**AP4B1 knockout versus wild-type differentiated human SH-SY5Y cells**

AP4B1 encodes the beta subunit of the AP-4 adaptor complex, which exports cargo such as the autophagy protein ATG9A from the trans-Golgi network; loss-of-function variants cause hereditary spastic paraplegia type 47. Retinoic acid-differentiated SH-SY5Y cells with AP4B1 knocked out were compared with wild-type cells, both given DMSO vehicle only.

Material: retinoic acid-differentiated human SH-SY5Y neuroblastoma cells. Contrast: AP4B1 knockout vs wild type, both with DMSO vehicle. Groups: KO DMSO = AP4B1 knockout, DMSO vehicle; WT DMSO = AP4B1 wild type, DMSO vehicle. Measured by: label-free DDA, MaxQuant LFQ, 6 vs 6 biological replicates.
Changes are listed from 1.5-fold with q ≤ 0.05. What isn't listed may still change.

Of 7519 proteins tested, none was higher and 1 lower in “KO DMSO” than in “WT DMSO”.

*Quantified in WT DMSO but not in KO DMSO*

| gene | description | replicates detected |
| --- | --- | --- |
| AP4B1 | AP-4 complex subunit beta-1 | 6/6 |

AP4B1 itself is not detected in the knockout cells, while it is measured in every wild-type sample, confirming the loss of the subunit. Apart from this, the whole-cell proteome differs very little between genotypes, consistent with AP-4 loss mainly altering where its cargo resides rather than how much of it is made.